**Engase – Cytosolic endo-beta-N-acetylglucosaminidase, Mus musculus**

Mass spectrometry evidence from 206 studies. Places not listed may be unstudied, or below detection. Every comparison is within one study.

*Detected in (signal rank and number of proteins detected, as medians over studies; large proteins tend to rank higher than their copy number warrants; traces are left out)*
peritoneal macrophages  no. 280 of 6800 (1 study)
peritoneal exudate cells  no. 460 of 4700 (1 study)
intestinal organoids  no. 1100 of 5300 (2 studies, 790 to 1400)
peritoneal mast cells  no. 1100 of 4700 (1 study)
proximal colon  no. 1300 of 5900 (1 study)
ileum  no. 1300 of 6100 (1 study)
naive CD4+ T cells  no. 1200 of 4200 (2 studies, 1100 to 1300)
distal colon  no. 1400 of 6000 (1 study)
paw skin  no. 1600 of 6900 (2 studies, 1400 to 1800)
stomach  no. 1700 of 7700 (3 studies, 1400 to 3100)
jejunum  no. 1500 of 5400 (3 studies, 1300 to 2400)
microglia  no. 1600 of 6100 (8 studies, middle half 1200 to 1900)
splenic red pulp macrophages  no. 1700 of 6400 (1 study)
large intestine  no. 1900 of 7300 (1 study)
lens fiber cells  no. 1100 of 2300 (1 study)
dorsal root ganglion macrophages  no. 1000 of 1900 (1 study)
activated CD4+ T cells  no. 1700 of 4600 (2 studies, 1400 to 1900)
cultured microglia  no. 2100 of 7000 (1 study)
thymus  no. 2200 of 7800 (3 studies, 2100 to 2600)
subcutaneous white adipose tissue  no. 2100 of 6100 (3 studies, 1800 to 2300)
Paneth cells  no. 1800 of 4600 (1 study)
Paneth cells (Mus musculus with Salmonella enterica)  no. 1800 of 4600 (1 study)
submandibular gland  no. 1700 of 3900 (1 study)
colon  no. 2400 of 7500 (5 studies, 1700 to 3600)
glomeruli  no. 2800 of 9700 (1 study)
nucleus pulposus  no. 1800 of 4300 (1 study)
small intestine  no. 2200 of 6000 (2 studies, 2100 to 2300)
retina  no. 2000 of 4800 (7 studies, 1500 to 2600)
intestinal epithelial cells  no. 2400 of 7300 (1 study)
aorta  no. 2000 of 4800 (1 study)
cortical GFP-negative cells  no. 1800 of 3900 (2 studies, 1500 to 2200)
skeletal muscle  no. 2400 of 6500 (3 studies, 2100 to 4000)
inhibitory forebrain neurons  no. 1800 of 3800 (1 study)
bone marrow-derived macrophages  no. 2400 of 6400 (4 studies, 2200 to 3800)
liver endothelial cells  no. 1900 of 4100 (1 study)
mini-oocytes  no. 2300 of 6000 (1 study)
neural retina  no. 2400 of 6200 (2 studies, 2000 to 2800)
subcutaneous adipose tissue  no. 2400 of 6200 (2 studies, 1700 to 3100)
intestine  no. 2700 of 7600 (3 studies, 1200 to 5000)
testis  no. 2900 of 8900 (2 studies, 890 to 5000)
liver sinusoidal endothelial cells  no. 2500 of 6500 (1 study)
gonadal white adipocytes  no. 2700 of 7600 (1 study)
N9 microglia  no. 2500 of 6300 (1 study)
pancreas  no. 2600 of 7000 (3 studies, 1400 to 3500)
spleen  no. 2700 of 7500 (9 studies, middle half 2600 to 3000)
forebrain  no. 2800 of 7600 (1 study)
adipose tissue  no. 2600 of 6500 (1 study)
colon epithelial cells  no. 2800 of 7300 (2 studies, 2100 to 3600)
preosteoclasts  no. 2500 of 5600 (1 study)
small intestine epithelium  no. 2200 of 4200 (2 studies, 2000 to 2300)
sciatic nerve  no. 2800 of 6700 (4 studies, 2300 to 3700)
gonadal adipose tissue  no. 2700 of 6400 (1 study)
alveolar macrophages  no. 2200 of 4000 (1 study)
IMG microglial cells  no. 3000 of 7700 (2 studies, 2700 to 3300)
sublingual gland  no. 2100 of 3900 (1 study)
MIN6 cells  no. 3200 of 8300 (1 study)
activated B cells  no. 3200 of 7800 (2 studies, 2700 to 3600)
heart  no. 2700 of 5500 (2 studies, 2000 to 3400)
alveolar type 2 cells  no. 2200 of 3700 (1 study)
spleen B cells  no. 2800 of 5900 (2 studies, 2700 to 3000)
cecum  no. 2400 of 4200 (1 study)
visceral adipose tissue  no. 3000 of 6400 (2 studies, 2700 to 3300)
bone marrow  no. 3300 of 7600 (2 studies, 2500 to 4000)
posterior presomitic mesoderm  no. 3300 of 7400 (1 study)
CD8+ T cells  no. 3300 of 6800 (6 studies, 2400 to 4500)
immortalized bone marrow-derived macrophages  no. 2900 of 5400 (2 studies, 2800 to 3100)
anterior presomitic mesoderm  no. 3600 of 7500 (1 study)
pancreatic islets  no. 3800 of 8500 (2 studies, 3600 to 4000)
gastruloids  no. 3000 of 5000 (1 study)
epididymal white adipose tissue  no. 3400 of 6700 (2 studies, 3300 to 3500)
liver-recruited macrophages  no. 2800 of 4600 (1 study)
naive CD8+ T cells  no. 2900 of 4700 (2 studies, 2800 to 3000)
CD4+ T cells  no. 3600 of 7200 (4 studies, 2800 to 4900)
ovary  no. 3500 of 6900 (2 studies, 2900 to 4100)
embryonic stem cells  no. 3200 of 5700 (11 studies, middle half 2500 to 3700)
B cells  no. 3500 of 6800 (2 studies, 2900 to 4100)
liver  no. 3300 of 5900 (32 studies, middle half 2900 to 3600)
natural killer cells  no. 3000 of 4600 (1 study)
brain endothelial cells  no. 3800 of 7200 (1 study)
brown adipose tissue  no. 3400 of 5700 (4 studies, 2600 to 4000)
midbrain  no. 3200 of 5100 (1 study)
somites  no. 3900 of 7500 (1 study)
marginal zone B cells  no. 3200 of 4900 (1 study)
splenic marginal zone B cells  no. 3200 of 4900 (1 study)
spinal cord macrophages  no. 4200 of 8400 (1 study)
immortalized macrophages  no. 3200 of 4900 (1 study)
NSC-34 cells  no. 3700 of 6300 (1 study)
round spermatids  no. 3900 of 7000 (1 study)
lung  no. 4200 of 8200 (6 studies, 3900 to 5100)
RAW264.7 cells  no. 3500 of 5700 (2 studies, 3000 to 4000)
T cells  no. 3800 of 6500 (2 studies, 2700 to 4800)
cortical astrocytes  no. 3800 of 6500 (1 study)
kidney glomerulus  no. 4400 of 8800 (1 study)
left ventricle  no. 3400 of 5100 (2 studies, 3100 to 3800)
kidney  no. 4000 of 6600 (10 studies, middle half 3700 to 4800)
B16-F10 cells  no. 4300 of 7400 (1 study)
BV-2 cells  no. 4500 of 8100 (1 study)
thoracic aorta  no. 4500 of 7900 (1 study)
cerebral cortex  no. 4200 of 6800 (1 study)
diaphragm  no. 4000 of 6100 (1 study)
brain  no. 4200 of 6700 (9 studies, middle half 3700 to 4800)
podocytes  no. 4600 of 7400 (1 study)
colon epithelium (Mus musculus with Citrobacter rodentium)  no. 4200 of 6300 (1 study)
CGR8 cells  no. 4100 of 6000 (1 study)
striatum  no. 4400 of 7000 (2 studies, 3200 to 5700)
kidney tubules  no. 4400 of 6600 (1 study)
hippocampus  no. 4800 of 8000 (2 studies, 4600 to 5100)
MH22a cells  no. 4300 of 6300 (1 study)
embryo head  no. 4700 of 7400 (1 study)
cytotoxic T cells  no. 4600 of 6800 (3 studies, 4400 to 4700)
primary neurons  no. 5400 of 9200 (1 study)
blood progenitor cells  no. 5100 of 8300 (1 study)
dorsal root ganglion  no. 5800 of 8800 (2 studies, 4900 to 6600)
embryonic fibroblasts  no. 6000 of 9000 (1 study)
thalamus  no. 6000 of 8800 (1 study)

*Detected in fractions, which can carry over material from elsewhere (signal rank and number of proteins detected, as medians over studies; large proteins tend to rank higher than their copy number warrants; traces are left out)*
gonadal white adipocytes, culture medium  no. 1700 of 6900 (1 study)

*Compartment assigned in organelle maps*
cytoplasm  liver

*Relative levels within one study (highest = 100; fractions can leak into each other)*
microglia 100, cultured microglia 41, BV-2 cells 6
stomach 100, large intestine 84, subcutaneous white adipose tissue 77, small intestine 63, down to brain 19
paw skin 100, sciatic nerve 54, dorsal root ganglion 22, dorsal spinal cord 17
fractions of neural stem cells: nucleus 100, whole 42, cytosol 41

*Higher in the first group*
allograft tumors of mouse melanoma cells grown in C57BL/6 mice; Ndufs4 knockout vs non-targeting control: 1.4× (n=4)
oocyte-like cells (mini-oocytes) induced in culture from mouse embryonic stem cells vs fully grown oocytes collected from ovaries of mice; 4F mini-oocytes (day 21) vs in vivo fully grown oocytes: 6× (n=3)
oocyte-like cells (mini-oocytes) induced in culture from mouse embryonic stem cells vs fully grown oocytes collected from ovaries of mice; 8F mini-oocytes (day 21) vs in vivo fully grown oocytes: 7.3× (n=3)
tears of adult female mice; Pax6+/- mutant vs Pax6+/+ control, basal tears: 2.1× (n=5)

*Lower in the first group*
primary B cells from mouse lymph nodes, activated in culture; LPS + IL-4 stimulation vs naive: 2× (n=3)
primary B cells from mouse lymph nodes; activated vs naive: 1.7× (n=3)
CD19+ B cells sorted from lymph nodes of adult C57BL/6 mice; LPS and IL-4 (24 h) vs naive: 1.6× (n=3)
B cells purified from lymph nodes of adult C57BL/6 mice; anti-CD40 (40 h) vs naive: 1.7× (n=3)
B cells purified from lymph nodes of adult C57BL/6 mice; anti-CD40 + IL-4 (40 h) vs naive: 3.1× (n=3)
B cells purified from lymph nodes of adult C57BL/6 mice; anti-IgM (40 h) vs naive: 3.2× (n=3)
B cells purified from lymph nodes of adult C57BL/6 mice; anti-IgM + anti-CD40 (40 h) vs naive: 3.3× (n=3); this study has 2 more such comparisons
CD8 T cells sorted from lymph nodes of P14 TCR-transgenic mice after in vitro peptide stimulation; PD184352 (2 uM) vs no inhibitor, both GP33-stimulated for 24 h: 1.7× (n=3)
CD8+ T cells from wild-type mice; CD3/CD28 stimulation for 48 h vs not stimulated, Foxk1 knockout: 2.5× (n=4)
EpCAM+ colonic epithelial cells sorted from distal colon of C57BL/6 mice; wild-type C. rodentium-attached cells (6 dpi) vs uninfected: 2.8× (n=3)
EpCAM+ colonic epithelial cells sorted from distal colon of C57BL/6 mice; CRM12 C. rodentium-attached cells (6 dpi) vs uninfected: 2.5× (n=3)
EpCAM+ colonic epithelial cells sorted from distal colon of C57BL/6 mice; C. rodentium-attached vs non-attached cells, wild-type infection at 6 dpi: 1.6× (n=3)
EpCAM+ colonic epithelial cells sorted from distal colon of C57BL/6 mice; C. rodentium-attached vs non-attached cells, CRM12 infection at 6 dpi: 1.4× (n=3)
mouse embryonic fibroblasts and early iPSC colonies during reprogramming with Yamanaka factors; CYLD-deficient vs wild-type, day 3 of reprogramming: 2.2× (n=3)
mouse embryonic fibroblasts and early iPSC colonies during reprogramming with Yamanaka factors; CYLD-deficient vs wild-type, day 4 of reprogramming: 1.7× (n=3)
mouse embryonic stem cell-derived gastruloids; 48 h vs 0 h: 1.5× (n=3)
mouse embryonic stem cell-derived gastruloids; 96 h vs 0 h: 1.5× (n=3)
immortalized mouse macrophages (wild type); LPS (24 h) vs untreated: 3.2× (n=3)
immortalized mouse macrophages with CRISPR MARCKS knockout; LPS (6 h) vs untreated, in MARCKS knockout cells: 6.5× (n=3)
immortalized mouse macrophages with CRISPR MARCKS knockout; LPS (24 h) vs untreated, in MARCKS knockout cells: 3.6× (n=3)
intestinal epithelial cells isolated from the colon of mice; wild-type Citrobacter rodentium infection vs uninfected: 1.3× (n=2)
small intestinal organoids from VillinCreER T2 Cdk8 flox/flox Cdk19 knockout mice; 4-OHT-induced Cdk8 deletion (Cdk8/19 knockout) vs ethanol vehicle: 1.7× (n=3)
oocytes isolated from mouse ovaries; postnatal day 5 vs day 2: 2.2× (n=6)
paw skin (dermis and epidermis) of C57BL/6J mice; 14-week-old vs 4-week-old females: 2.1× (n=4)
sorted blood reticulocytes of mice; Ube2h conditional knockout (Vav1-Cre) vs wild type: 1.4× (n=3)
sciatic nerve of 4-week-old female mice; spared nerve injury vs sham surgery, 14 days after: 1.7× (n=5)
back skin of adult mice; imiquimod with vehicle gel vs vehicle gel only: 1.6× (n=6)
sorted male germ cells from mouse testis; zygotene vs leptotene spermatocytes: 1.6× (n=3)

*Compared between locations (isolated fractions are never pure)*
Mus musculus; cTECs vs mTECs: 1.4× lower (n=3)
FACS-sorted cells from mouse embryonic stem cell-derived gastruloids; RFP-positive vs reporter-negative cells: 2.3× higher (n=3)
Mus musculus; villi vs crypts, both pair-fed: 1.8× lower (n=7)
Mus musculus; Lgr5-high cells vs Lgr5-low cells: 2.2× higher (n=12)
Mus musculus; liver vs brain: 2.1× higher (n=2)
mouse neural stem cells; nucleus vs whole cell input: 2.4× higher (n=4)
mouse neural stem cells; nucleus vs cytosol: 2.5× higher (n=4)
Mus musculus; sorted mast cells vs total peritoneal exudate cells: 2.5× lower (n=6)
Mus musculus; epithelial cell-enriched fraction vs whole jejunum tissue: 1.7× lower (n=9)

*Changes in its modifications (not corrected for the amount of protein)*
S16 phosphorylation (Q8BX80): mouse NMuMG mammary epithelial cells stably expressing the indicated construct; Fgfr2 lacking exon 18 overexpression vs GFP: quantified only in GFP control (n=4)